Rattus norvegicus Cyp4a2 (Cytochrome P450 4A2)

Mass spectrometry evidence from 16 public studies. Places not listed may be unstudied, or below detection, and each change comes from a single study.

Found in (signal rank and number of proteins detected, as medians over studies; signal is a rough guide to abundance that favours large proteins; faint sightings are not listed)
* kidney tubules  no. 71 of 5900 (1 study)
* glomerulus  no. 85 of 6200 (1 study)
* kidney  no. 210 of 5100 (5 studies, 85 to 230)
* liver  no. 670 of 2800 (11 studies, middle half 430 to 810)
* primary hepatocytes  no. 820 of 2200 (1 study)
* urine  no. 910 of 1900 (1 study)

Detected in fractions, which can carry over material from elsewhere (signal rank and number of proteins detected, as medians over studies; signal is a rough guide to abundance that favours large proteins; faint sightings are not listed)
* liver, microsomes  no. 210 of 5400 (1 study)

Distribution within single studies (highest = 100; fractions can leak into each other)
* kidney 100, liver 17
* kidney 100

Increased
* ZSF1 obese HFpEF vs WKY control [liver of rats]: 2.5× (n=5)
* 2 µM tebufenpyrad (24 h) vs DMSO solvent control [primary rat hepatocytes in culture]: 2.4× (n=3)

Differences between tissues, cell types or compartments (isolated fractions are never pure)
* brain vs liver [Rattus norvegicus]: quantified only in liver (n=3)
* kidney vs liver [Rattus norvegicus]: 3.4× higher (n=3)
* tubules vs glomeruli, after ex vivo perifusion [Rattus norvegicus]: 1.8× higher (n=3)
* lung vs kidney [Rattus norvegicus]: quantified only in kidney (n=4)
* testis vs kidney [Rattus norvegicus]: quantified only in kidney (n=4)
* testis vs liver [Rattus norvegicus]: quantified only in liver (n=3)